3-(2-Hydroxyphenyl)propanoic acid

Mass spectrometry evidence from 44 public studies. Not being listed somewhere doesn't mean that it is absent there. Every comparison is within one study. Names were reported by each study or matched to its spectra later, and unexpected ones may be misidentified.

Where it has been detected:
blood serum (Homo sapiens) | 6 studies
blood plasma (Homo sapiens) | 6 studies
blood plasma (Mus musculus) | 4 studies
feces (Homo sapiens) | 3 studies
liver (Mus musculus) | 3 studies
blood serum (Canis lupus familiaris) | 2 studies
urine (Homo sapiens) | 2 studies
kidney (Mus musculus) | 2 studies
blood serum (Mus musculus) | 2 studies
uterine fluid (Bos taurus) | 1 study
cultured cells (Candida albicans) | 1 study
blood plasma (Capra hircus) | 1 study
milk (Capra hircus) | 1 study
brain (Danio rerio) | 1 study
eye (Danio rerio) | 1 study
fin (Danio rerio) | 1 study
heart (Danio rerio) | 1 study
intestine (Danio rerio) | 1 study
liver (Danio rerio) | 1 study
muscle (Danio rerio) | 1 study
blood serum (Danio rerio) | 1 study
cord blood plasma (Homo sapiens) | 1 study
HOG cells (Homo sapiens) | 1 study
cerebellum (Homo sapiens) | 1 study
feces (Mus musculus) | 1 study
feces (Mus musculus with Bacteroides acidifaciens) | 1 study
feces (Mus musculus with Clostridia) | 1 study
feces (Mus musculus with Escherichia coli) | 1 study
urine (Mus musculus with Citrobacter portucalensis) | 1 study
lung (Mus musculus) | 1 study
hypothalamus neurons (Mus musculus) | 1 study
cecal contents (Mus musculus) | 1 study
urine (Mus musculus) | 1 study
extraocular muscle (Mus musculus) | 1 study
quadriceps muscle (Mus musculus) | 1 study
brain (Mus musculus) | 1 study
lung tumor-derived cell lines (Mus musculus) | 1 study
adult female worms (Schistosoma mansoni) | 1 study
flag leaf (Triticum aestivum) | 1 study
endosperm (Zea mays) | 1 study
kernel (Zea mays) | 1 study
stromatolite mat (microbial community) | 1 study

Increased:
plasma from adult humans | septic shock vs ambulatory controls | 4.3-fold (n=19)
plasma from adult humans | bacteremia without sepsis vs ambulatory controls | 3.7-fold (n=18)
plasma from adult humans | cardiogenic shock vs ambulatory controls | 2.1-fold (n=19)
serum of 12-week-old mice | SPF microbiota colonization vs germ-free | 1.6-fold (n=6)
serum of adult male CD2F1 mice bearing C26 colon carcinoma tumors | cachectic vs non-cachectic C26 tumor, both on isocaloric feeding | 1.9-fold (n=10)
cecum content of 12-week-old mice | SPF microbiota colonization vs germ-free | 1400-fold (n=7)
feces of germ-free C57BL/6 mice | Bacteroides acidifaciens colonization vs germ-free | 2.5-fold (n=4)
feces of germ-free C57BL/6 mice | Escherichia coli colonization vs germ-free | 2.2-fold (n=3)

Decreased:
feces of germ-free C57BL/6 mice | Clostridia consortium colonization vs germ-free | 3.9-fold (n=4)
human HOG oligodendroglioma cells expressing empty vector | BAY 2402234 vs DMSO, in empty-vector cells | 3.1-fold (n=8)
human HOG oligodendroglioma cells expressing IDH1 R132H | BAY 2402234 vs DMSO, in IDH1 R132H cells | 2-fold (n=8)